# YLR257W Uncharacterized protein YLR257W, Saccharomyces cerevisiae

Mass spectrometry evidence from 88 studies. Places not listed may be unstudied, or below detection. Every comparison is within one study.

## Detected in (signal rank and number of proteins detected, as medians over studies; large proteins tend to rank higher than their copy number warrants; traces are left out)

  colonies [rank 460 of 2500 (1 study)]
  cultured cells [rank 800 of 3000 (80 studies, middle half 590 to 1200)]
  meiotic cells [rank 1200 of 2600 (1 study)]

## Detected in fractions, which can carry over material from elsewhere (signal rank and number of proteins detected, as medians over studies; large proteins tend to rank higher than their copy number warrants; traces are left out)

  cultured cells, soluble fraction [rank 380 of 2700 (1 study)]
  cultured cells, cytosol [rank 680 of 2600 (1 study)]

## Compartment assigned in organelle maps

  cytosol [yeast cells]

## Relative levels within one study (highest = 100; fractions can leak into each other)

  fractions of cultured cells: whole 100, crude membranes 39, ER membranes, Rtn1 immunoisolation 15, carbonate-washed membranes 7
  fractions of cultured cells: 30 kDa filter retentate 100, 50 kDa filter retentate 71, 100 kDa filter retentate 25
  fractions of cultured cells: cytosol 100, 78,000 g pellet 45, 24,000 g pellet 33, 1,000 g pellet 32, down to 6,000 g pellet 25

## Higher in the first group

  tunicamycin (4 h) vs untreated — wild-type Saccharomyces cerevisiae cells grown in SCD medium — 2-fold (n=4)
  tunicamycin (4 h) vs untreated, in rpn4 deletion cells — wild-type Saccharomyces cerevisiae cells grown in SCD medium — 1.7-fold (n=4)
  42 °C for 30 min vs 25 °C — soluble fraction of Saccharomyces cerevisiae cultures — 1.6-fold (n=6)
  nitrogen limitation (C/N 30) vs carbon limitation — Saccharomyces cerevisiae chemostat cultures at dilution rate 0.2 per hour — 1.5-fold (n=2)
  nitrogen limitation (C/N 50) vs carbon limitation — Saccharomyces cerevisiae chemostat cultures at dilution rate 0.2 per hour — 1.7-fold (n=2)
  heat stress 37 °C for 30 min vs 25 °C, both with bortezomib — Saccharomyces cerevisiae cells in culture, treated with bortezomib — 1.5-fold (n=3)
  42 °C for 60 min vs 25 °C, wild type — Saccharomyces cerevisiae cells — 1.6-fold (n=3)
  37 °C for 60 min vs 25 °C, Hsf1-depleted Msn2/4-deleted cells — Saccharomyces cerevisiae cells — 1.7-fold (n=3)
  desiccated and rehydrated soluble fraction vs total lysate — clarified lysate of Saccharomyces cerevisiae BY4742 cells from log-phase culture — 1.8-fold (n=3)
  prior heat shock vs no heat shock, 1 h glucose starvation — haploid Saccharomyces cerevisiae cells grown in SCD medium — 2.2-fold (n=4)

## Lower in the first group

  replicatively aged vs young cells, both under caloric restriction — whole-cell extracts of Saccharomyces cerevisiae cells sorted by replicative age — 16-fold (n=3)
  42 °C for 60 min vs 25 °C, Hsf1-depleted Msn2/4-deleted cells — Saccharomyces cerevisiae cells — 3-fold (n=3)
  Hsf1 depletion with Msn2/Msn4 deletion vs wild type, at 42 °C for 60 min — Saccharomyces cerevisiae cells — 1.6-fold (n=3)
  Hsf1 depletion with Msn2/Msn4 deletion vs control strain, at 37 °C for 30 min — Saccharomyces cerevisiae anchor-away strain cells — 1.9-fold (n=3)
  spe1 deletion vs wild type, both under 6 h nitrogen starvation — Saccharomyces cerevisiae BY4741 yeast cells — 1.9-fold (n=4)
  atg13 deletion vs wild type, both under nitrogen starvation — Saccharomyces cerevisiae W303-derived yeast cells — 1.8-fold (n=3)
  atg13 pho81 double deletion vs wild type, both under nitrogen starvation — Saccharomyces cerevisiae W303-derived yeast cells — 2-fold (n=3)
  ethanol vs glucose as carbon source, wild type — Saccharomyces cerevisiae cells — 2-fold (n=4)
  oleate vs glucose as carbon source — whole cells of Saccharomyces cerevisiae strain BY4741 — 2.3-fold (n=4)

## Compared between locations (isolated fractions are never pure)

  Elo3-isolated ER membranes vs whole cell lysate — Saccharomyces cerevisiae cells expressing Elo3 bait grown in SCD complete medium — 14-fold lower (n=3)
  Rtn1-isolated ER membranes vs whole cell lysate — Saccharomyces cerevisiae cells expressing Rtn1 bait grown in SCD complete medium — 9.4-fold lower (n=3)

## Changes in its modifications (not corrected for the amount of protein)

  S121 phosphorylation (Q06146): 8 days of starvation vs exponential growth, both untreated — Saccharomyces cerevisiae cells grown in SD medium — 2.9-fold lower (n=3)
  S126 phosphorylation (Q06146): starvation vs exponential growth — Saccharomyces cerevisiae BY4741 cells — 3.3-fold higher (n=2)
  S128 phosphorylation (Q06146): rapamycin for 1 h vs untreated, in npr1 deletion cells — Saccharomyces cerevisiae cells grown in synthetic dextrose complete medium — 2.3-fold higher (n=3)
  S129 phosphorylation (Q06146): rapamycin for 1 h vs untreated, in npr1 deletion cells — Saccharomyces cerevisiae cells grown in synthetic dextrose complete medium — 2.4-fold higher (n=3)
  S129 phosphorylation (Q06146): nocodazole mitotic arrest (90 min) vs early S-phase (30 min) after release from G1 — W303 Saccharomyces cerevisiae cells synchronized in G1 with alpha factor and released — 1.4-fold lower (n=3)
  S129 phosphorylation (Q06146): 8 days of starvation vs exponential growth, both untreated — Saccharomyces cerevisiae cells grown in SD medium — 5.7-fold lower (n=3)
  S129 phosphorylation (Q06146): starvation vs exponential growth — Saccharomyces cerevisiae BY4741 cells — 3.8-fold lower (n=2)
  S131 phosphorylation (Q06146): rapamycin for 1 h vs untreated, in npr1 deletion cells — Saccharomyces cerevisiae cells grown in synthetic dextrose complete medium — 3.1-fold higher (n=3)
  S131 phosphorylation (Q06146): nitrogen starvation vs exponential growth, wild type — Saccharomyces cerevisiae wild-type cells grown in synthetic dextrose complete medium — 2.8-fold higher (n=6)
  S137 phosphorylation (Q06146): rapamycin for 1 h vs untreated, in npr1 deletion cells — Saccharomyces cerevisiae cells grown in synthetic dextrose complete medium — 1.6-fold higher (n=3)
  S137 phosphorylation (Q06146): nocodazole mitotic arrest (90 min) vs early S-phase (30 min) after release from G1 — W303 Saccharomyces cerevisiae cells synchronized in G1 with alpha factor and released — 1.6-fold higher (n=3)
  S137 phosphorylation (Q06146): 8 days of starvation vs exponential growth, both untreated — Saccharomyces cerevisiae cells grown in SD medium — 1.9-fold lower (n=3)
  S137 phosphorylation (Q06146): nitrogen starvation vs exponential growth, wild type — Saccharomyces cerevisiae wild-type cells grown in synthetic dextrose complete medium — 3.5-fold higher (n=6)
  S137 phosphorylation (Q06146): starvation vs exponential growth — Saccharomyces cerevisiae BY4741 cells — 2.2-fold lower (n=2)
  S139 phosphorylation (Q06146): rapamycin for 1 h vs untreated, in npr1 deletion cells — Saccharomyces cerevisiae cells grown in synthetic dextrose complete medium — 1.6-fold higher (n=3)
  S139 phosphorylation (Q06146): nitrogen starvation vs exponential growth, wild type — Saccharomyces cerevisiae wild-type cells grown in synthetic dextrose complete medium — 1.9-fold lower (n=6)
  S156 phosphorylation (Q06146): nitrogen starvation vs exponential growth, wild type — Saccharomyces cerevisiae wild-type cells grown in synthetic dextrose complete medium — 1.5-fold higher (n=6)
  S187 phosphorylation (Q06146): nitrogen starvation vs exponential growth, wild type — Saccharomyces cerevisiae wild-type cells grown in synthetic dextrose complete medium — 15-fold higher (n=6)
  S197 phosphorylation (Q06146): rapamycin for 1 h vs untreated, in npr1 deletion cells — Saccharomyces cerevisiae cells grown in synthetic dextrose complete medium — 1.9-fold higher (n=3)
  S197 phosphorylation (Q06146): PKA inhibitor vs untreated, in exponential growth — Saccharomyces cerevisiae cells grown in SD medium — 13-fold lower (n=3)
  S197 phosphorylation (Q06146): PKA inhibitor vs untreated, under heat shock — Saccharomyces cerevisiae cells grown in SD medium — 16-fold lower (n=3)
  S197 phosphorylation (Q06146): 8 days of starvation vs exponential growth, both untreated — Saccharomyces cerevisiae cells grown in SD medium — 11-fold lower (n=3)
  S197 phosphorylation (Q06146): heat shock vs exponential growth, both untreated — Saccharomyces cerevisiae cells grown in SD medium — 2.4-fold lower (n=3)
  S197 phosphorylation (Q06146): starvation vs exponential growth — Saccharomyces cerevisiae BY4741 cells — 2.6-fold lower (n=2)
  S200 phosphorylation (Q06146): rapamycin for 1 h vs untreated, in npr1 deletion cells — Saccharomyces cerevisiae cells grown in synthetic dextrose complete medium — 3.4-fold higher (n=3)
  S200 phosphorylation (Q06146): PKA inhibitor vs untreated, in exponential growth — Saccharomyces cerevisiae cells grown in SD medium — 11-fold lower (n=3)
  S200 phosphorylation (Q06146): 8 days of starvation vs exponential growth, both untreated — Saccharomyces cerevisiae cells grown in SD medium — 49-fold lower (n=3)
  S200 phosphorylation (Q06146): heat shock vs exponential growth, both untreated — Saccharomyces cerevisiae cells grown in SD medium — 3-fold lower (n=3)
  S200 phosphorylation (Q06146): nitrogen starvation vs exponential growth, wild type — Saccharomyces cerevisiae wild-type cells grown in synthetic dextrose complete medium — 1.6-fold higher (n=6)
  S200 phosphorylation (Q06146): starvation vs exponential growth — Saccharomyces cerevisiae BY4741 cells — 2.5-fold lower (n=2)
  S229 phosphorylation (Q06146): nitrogen starvation vs exponential growth, wild type — Saccharomyces cerevisiae wild-type cells grown in synthetic dextrose complete medium — 1.7-fold lower (n=6)
  S230 phosphorylation (Q06146): rapamycin for 1 h vs untreated, in npr1 deletion cells — Saccharomyces cerevisiae cells grown in synthetic dextrose complete medium — 3-fold higher (n=3)
  S230 phosphorylation (Q06146): nitrogen starvation vs exponential growth, wild type — Saccharomyces cerevisiae wild-type cells grown in synthetic dextrose complete medium — 3.1-fold higher (n=6)
  S230 phosphorylation (Q06146): starvation vs exponential growth — Saccharomyces cerevisiae BY4741 cells — 6.9-fold higher (n=2)
  S236 phosphorylation (Q06146): nitrogen starvation vs exponential growth, wild type — Saccharomyces cerevisiae wild-type cells grown in synthetic dextrose complete medium — 5.6-fold higher (n=6)
  S238 phosphorylation (Q06146): rapamycin for 1 h vs untreated, in npr1 deletion cells — Saccharomyces cerevisiae cells grown in synthetic dextrose complete medium — 3.1-fold higher (n=3)
  S238 phosphorylation (Q06146): nitrogen starvation vs exponential growth, wild type — Saccharomyces cerevisiae wild-type cells grown in synthetic dextrose complete medium — 2.5-fold higher (n=6)
  S238 phosphorylation (Q06146): starvation vs exponential growth — Saccharomyces cerevisiae BY4741 cells — 1.9-fold lower (n=2)
  S240 phosphorylation (Q06146): starvation vs exponential growth — Saccharomyces cerevisiae BY4741 cells — 1.9-fold lower (n=2)
  S242 phosphorylation (Q06146): starvation vs exponential growth — Saccharomyces cerevisiae BY4741 cells — 1.9-fold lower (n=2)
  S252 phosphorylation (Q06146): rapamycin for 1 h vs untreated, in npr1 deletion cells — Saccharomyces cerevisiae cells grown in synthetic dextrose complete medium — 2-fold higher (n=3)
  S252 phosphorylation (Q06146): starvation vs exponential growth — Saccharomyces cerevisiae BY4741 cells — 5-fold lower (n=2)
  S268 phosphorylation (Q06146): rapamycin for 1 h vs untreated, in npr1 deletion cells — Saccharomyces cerevisiae cells grown in synthetic dextrose complete medium — 2.7-fold higher (n=3)
  S268 phosphorylation (Q06146): nitrogen starvation vs exponential growth, wild type — Saccharomyces cerevisiae wild-type cells grown in synthetic dextrose complete medium — 3.2-fold higher (n=6)
  S270 phosphorylation (Q06146): rapamycin for 1 h vs untreated, in npr1 deletion cells — Saccharomyces cerevisiae cells grown in synthetic dextrose complete medium — 2-fold higher (n=3)
  S270 phosphorylation (Q06146): starvation vs exponential growth — Saccharomyces cerevisiae BY4741 cells — 8.5-fold higher (n=2)
  S48 phosphorylation (Q06146): nitrogen starvation vs exponential growth, wild type — Saccharomyces cerevisiae wild-type cells grown in synthetic dextrose complete medium — 10-fold higher (n=6)
  S49 phosphorylation (Q06146): rapamycin for 1 h vs untreated, in npr1 deletion cells — Saccharomyces cerevisiae cells grown in synthetic dextrose complete medium — 2.3-fold higher (n=3)
  S49 phosphorylation (Q06146): starvation vs exponential growth — Saccharomyces cerevisiae BY4741 cells — 11-fold higher (n=2)
  S66 phosphorylation (Q06146): rapamycin for 1 h vs untreated, in npr1 deletion cells — Saccharomyces cerevisiae cells grown in synthetic dextrose complete medium — 2.4-fold higher (n=3)
  S66 phosphorylation (Q06146): 8 days of starvation vs exponential growth, both untreated — Saccharomyces cerevisiae cells grown in SD medium — 2.9-fold higher (n=3)
  S66 phosphorylation (Q06146): heat shock vs exponential growth, both untreated — Saccharomyces cerevisiae cells grown in SD medium — 2.6-fold higher (n=3)
  S66 phosphorylation (Q06146): nitrogen starvation vs exponential growth, wild type — Saccharomyces cerevisiae wild-type cells grown in synthetic dextrose complete medium — 2.4-fold lower (n=6)
  S66 phosphorylation (Q06146): starvation vs exponential growth — Saccharomyces cerevisiae BY4741 cells — 5.2-fold higher (n=2)
  S69 phosphorylation (Q06146): rapamycin for 1 h vs untreated, in npr1 deletion cells — Saccharomyces cerevisiae cells grown in synthetic dextrose complete medium — 4.1-fold higher (n=3)
  S69 phosphorylation (Q06146): 8 days of starvation vs exponential growth, both untreated — Saccharomyces cerevisiae cells grown in SD medium — 2.4-fold higher (n=3)
  S69 phosphorylation (Q06146): heat shock vs exponential growth, both untreated — Saccharomyces cerevisiae cells grown in SD medium — 3.6-fold higher (n=3)
  S69 phosphorylation (Q06146): starvation vs exponential growth — Saccharomyces cerevisiae BY4741 cells — 6.9-fold higher (n=2)
  S7 phosphorylation (Q06146): rapamycin for 1 h vs untreated, in npr1 deletion cells — Saccharomyces cerevisiae cells grown in synthetic dextrose complete medium — 1.8-fold higher (n=3)
  S7 phosphorylation (Q06146): 8 days of starvation vs exponential growth, both untreated — Saccharomyces cerevisiae cells grown in SD medium — quantified only in day 8 untreated (n=3)
  S7 phosphorylation (Q06146): heat shock vs exponential growth, both untreated — Saccharomyces cerevisiae cells grown in SD medium — quantified only in heat shock untreated (n=3)
  S96 phosphorylation (Q06146): nitrogen starvation vs exponential growth, wild type — Saccharomyces cerevisiae wild-type cells grown in synthetic dextrose complete medium — 2.9-fold higher (n=6)
  T159 phosphorylation (Q06146): rapamycin for 1 h vs untreated, in npr1 deletion cells — Saccharomyces cerevisiae cells grown in synthetic dextrose complete medium — 1.6-fold higher (n=3)
  T164 phosphorylation (Q06146): rapamycin for 1 h vs untreated, in npr1 deletion cells — Saccharomyces cerevisiae cells grown in synthetic dextrose complete medium — 2.2-fold higher (n=3)
  T44 phosphorylation (Q06146): rapamycin for 1 h vs untreated, in npr1 deletion cells — Saccharomyces cerevisiae cells grown in synthetic dextrose complete medium — 3-fold higher (n=3)
  T44 phosphorylation (Q06146): nitrogen starvation vs exponential growth, wild type — Saccharomyces cerevisiae wild-type cells grown in synthetic dextrose complete medium — 10-fold higher (n=6)
  T47 phosphorylation (Q06146): nitrogen starvation vs exponential growth, wild type — Saccharomyces cerevisiae wild-type cells grown in synthetic dextrose complete medium — 11-fold higher (n=6)
  T68 phosphorylation (Q06146): rapamycin for 1 h vs untreated, in npr1 deletion cells — Saccharomyces cerevisiae cells grown in synthetic dextrose complete medium — 1.8-fold higher (n=3)
  T68 phosphorylation (Q06146): nitrogen starvation vs exponential growth, wild type — Saccharomyces cerevisiae wild-type cells grown in synthetic dextrose complete medium — 2.2-fold lower (n=6)
  T68 phosphorylation (Q06146): starvation vs exponential growth — Saccharomyces cerevisiae BY4741 cells — 4.2-fold higher (n=2)
  T8 phosphorylation (Q06146): rapamycin for 1 h vs untreated, in npr1 deletion cells — Saccharomyces cerevisiae cells grown in synthetic dextrose complete medium — 5.9-fold higher (n=3)
  T8 phosphorylation (Q06146): 8 days of starvation vs exponential growth, both untreated — Saccharomyces cerevisiae cells grown in SD medium — 6.6-fold lower (n=3)
  T8 phosphorylation (Q06146): heat shock vs exponential growth, both untreated — Saccharomyces cerevisiae cells grown in SD medium — 14-fold lower (n=3)
  T8 phosphorylation (Q06146): nitrogen starvation vs exponential growth, wild type — Saccharomyces cerevisiae wild-type cells grown in synthetic dextrose complete medium — 2.3-fold higher (n=6)